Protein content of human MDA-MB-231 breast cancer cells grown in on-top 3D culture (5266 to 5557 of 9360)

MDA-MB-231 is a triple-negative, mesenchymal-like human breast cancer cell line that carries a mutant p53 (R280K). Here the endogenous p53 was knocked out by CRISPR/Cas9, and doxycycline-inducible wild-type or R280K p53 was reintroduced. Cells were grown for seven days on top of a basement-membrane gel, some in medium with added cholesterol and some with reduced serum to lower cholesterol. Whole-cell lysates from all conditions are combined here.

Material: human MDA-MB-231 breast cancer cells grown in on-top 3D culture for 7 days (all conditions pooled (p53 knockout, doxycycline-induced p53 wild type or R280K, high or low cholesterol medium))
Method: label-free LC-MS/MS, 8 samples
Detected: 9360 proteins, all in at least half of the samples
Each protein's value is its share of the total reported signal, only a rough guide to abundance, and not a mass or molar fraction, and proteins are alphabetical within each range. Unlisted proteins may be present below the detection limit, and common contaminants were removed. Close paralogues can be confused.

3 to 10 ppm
ABCD4
ABI2
ADA
ADAMTS9
AGPAT4
AHDC1
ALG12
AMACR
AMPD3
ANKRD27
AP4B1
APBA3
APBB1IP
APOBEC3C
ARB2A
ARHGAP10
ARHGAP26
ARHGAP4
ATAD2B
ATAT1
ATP2A3
ATP9A
ATXN3
B4GAT1
BACE2
BAG1
BBS7
BCL7C
BEND3
BLOC1S4
BSCL2
CAMLG
CARNMT1
CASKIN2
CASP9
CCDC186
CCDC88C
CD276
CDC20
CDC42EP2
CENATAC
CENPE
CEP192
CEP44
CHMP2B
CIC
CIZ1
CKAP2
CKMT1A
CLN5
CLSTN1
COA4
COMMD2
COQ10B
COQ2
COQ6
COQ8B
COX20
CPS1
CRLF3
CROCC
CRYL1
CYB561
DAPK3
DCAF10
DCTN5
DDX60L
DHRS13
DHRS3
DHX32
DMXL2
DNAJB14
DNAJC17
DPH1
DPM3
DROSHA
DVL1
DYNC2I1
EBAG9
EDEM1
EEF2K
EIF2AK3
ELF1
EMC3
EPPK1
ERCC4
ERN1
ESCO1
ETS1
FAM111A
FAM169A
FAM171A1
FAM8A1
FAT4
FBN1
FBXW8
FCGRT
FHDC1
FHL2
FIG4
FOSL1
FZD7
GAB1
GFER
GMNN
GNA12
GNB1L
GNPDA2
GNPTG
GOLPH3L
GTF2E2
HAUS8
HCFC2
HLA-DMB
HLCS
HPS5
HSD17B2
IBA57
IBTK
IDUA
IFT88
IGSF3
IMPACT
IQSEC1
ITGA1
ITGB2
IVNS1ABP
KAT6A
KCNAB2
KCNN4
KCTD20
KDELR1
KDM1B
KDM4B
KHDC4
KIAA1191
KLHDC3
KLHL7
KMT2C
L3MBTL3
LARP6
LENG1
LPIN1
LPIN3
LTBR
MAGI1
MAP3K6
MAPK9
MASTL
MB21D2
MCC
MED13
MED25
MED8
METTL17
MFSD5
MICA
MOCS2
MPND
MTFMT
MTMR2
MTMR6
MXRA8
NAA30
NAGS
NARS2
NAT1
NBEAL2
NCBP2
NFIB
NOB1
NPAT
NRBF2
NUTF2
OBSL1
OGFOD3
OMA1
PAGE5
PAN3
PAPLN
PARP2
PCYOX1L
PEDS1
PER1
PGGT1B
PHF10
PHGDH
POLB
POLR2C
POMGNT2
PRMT9
PRR11
PSME3IP1
PTPN6
PXYLP1
RABEP2
RALGAPA1
RBMXL1
RFK
RIPK2
RMDN2
RMND1
RNF169
RPL26
RPP25
RPS6KB2
RRM2B
SCAF4
SCAP
SCRN3
SCYL3
SECISBP2L
SELENOF
SENP6
SERPINB5
SH3D19
SHFL
SHKBP1
SIDT2
SIRT5
SLC25A16
SLC25A19
SLC25A32
SLC30A6
SLC33A1
SLC4A2
SMARCAL1
SMG7
SMIM26
SMTN
SNUPN
SPG11
SPIDR
SPIN1
SPIRE1
SPPL2B
SRGN
STRIP1
STX16
SUCO
SUMF1
SYNPO
TAF1
TAF15
TAOK2
TBC1D1
TBC1D22A
TBC1D8
TDRD7
TENT4B
TFCP2
TFDP1
TFEB
THUMPD1
TLE1
TMEM164
TMEM177
TMEM259
TMPPE
TNRC18
TOPBP1
TRAF1
TRIM11
TRIM14
TRIM72
TRPM4
TRUB2
TSPAN15
TTC28
TTC39C
TXNDC9
UBAC2
UBE2G1
ULBP2
VLDLR
VPS72
VRK3
WDR59
WDR76
WLS
WNT10B
WRN
WWP1
YBX1
YY1
ZBTB7B
ZC3H12C
ZGPAT
ZNF462
ZNF574
ZNF787
ZYG11B